# La ribonucleoprotein domain family member 4B (LARP4B), Chlorocebus sabaeus [A0A0D9RNQ9]

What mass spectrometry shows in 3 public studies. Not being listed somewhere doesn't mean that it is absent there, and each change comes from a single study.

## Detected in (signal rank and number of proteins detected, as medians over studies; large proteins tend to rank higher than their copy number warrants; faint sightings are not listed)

- COS-7 cells: no. 1700 of 7900 (1 study)
- Vero E6 cells (Chlorocebus sabaeus with Severe acute respiratory syndrome coronavirus 2): no. 1400 of 5200 (2 studies, 1100 to 1700)
- Vero E6 cells: no. 1400 of 5100 (2 studies, 1100 to 1700)